Title: Protein S100-A9 (S100a9), Rattus norvegicus

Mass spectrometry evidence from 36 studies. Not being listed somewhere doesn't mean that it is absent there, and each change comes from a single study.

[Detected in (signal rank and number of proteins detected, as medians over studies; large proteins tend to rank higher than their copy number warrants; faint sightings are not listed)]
- spleen | rank 21 of 2600 (1 study)
- lung | rank 130 of 5100 (3 studies, 52 to 1300)
- thymus | rank 180 of 3800 (1 study)
- skin | rank 94 of 780 (1 study)
- saliva | rank 88 of 360 (1 study)
- cochlea | rank 240 of 2000 (1 study)
- blood | rank 310 of 1400 (1 study)
- intestinal fluid | rank 210 of 480 (1 study)
- spinal cord | rank 970 of 5100 (2 studies, 520 to 1400)
- urine | rank 820 of 1900 (1 study)
- bronchoalveolar lavage fluid | rank 680 of 1100 (1 study)
- liver | rank 1400 of 3500 (8 studies, middle half 1100 to 1900)
- heart left ventricle | rank 1500 of 3900 (1 study)
- heart | rank 2000 of 4500 (6 studies, 500 to 2700)
- right ventricle | rank 2300 of 5300 (1 study)
- left atrium | rank 2500 of 5600 (1 study)
- trigeminal ganglion | rank 2700 of 4800 (1 study)
- right atrium | rank 3300 of 5700 (1 study)
- left ventricle | rank 3300 of 5400 (1 study)
- neurointermediate lobe of pituitary | rank 4600 of 7400 (2 studies, 4200 to 4900)
- primitive heart tube | rank 4500 of 7100 (1 study)

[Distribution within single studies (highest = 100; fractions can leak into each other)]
- spleen 100, lung 31, liver 1, heart 1, down to testis 1
- lung 100

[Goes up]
- right cerebral cortex of adult rats; MCAO with 1 day reperfusion vs sham: 8.5× (n=4)
- left ventricle of heart of adult male Wistar rats; LPS-induced septic shock vs saline control: 2.5× (n=6)
- left ventricular myocardium of adult male Sprague-Dawley rats; 4 h after 13.5 min ischemia-reperfusion vs early time point, without preconditioning: 18× (n=8)
- liver of adult female Wistar rats; pregnancy (day 18 of gestation) vs non-pregnant: 2.3× (n=7)
- lung tissue of rats; 3 h after oleic acid vs before treatment: 5.9× (n=3)
- lung tissue of rats; 6 h after oleic acid vs before treatment: 8.1× (n=3)
- lung tissue of rats; 24 h after oleic acid vs before treatment: 1.6× (n=3)
- T10 spinal cord tissue of adult female rats; spinal cord injury vs sham-operated control: 29× (n=3)

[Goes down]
- heart tissue of rats; 15 days vs day of myocardial infarction, untreated: quantified only in MI day 0 (n=3)
- liver of male Sprague-Dawley rats; pork protein diet vs casein diet: 2.5× (n=10)
- liver of rats; ZSF1 obese HFpEF vs WKY control: 2× (n=5)

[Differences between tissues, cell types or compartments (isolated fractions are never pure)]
- femoral bone tissue of rats; defect callus with scaffold vs contralateral bone, non-diabetic rats, 21 days: 4.8× lower (n=4)
- femoral bone tissue of rats; defect callus with scaffold vs contralateral bone, diabetic rats, 21 days: 2.6× lower (n=4)
- Rattus norvegicus; kidney vs lung: 110× lower (n=8, technical repeats)
- Rattus norvegicus; testis vs liver, both fresh frozen: quantified only in liver frozen (n=4)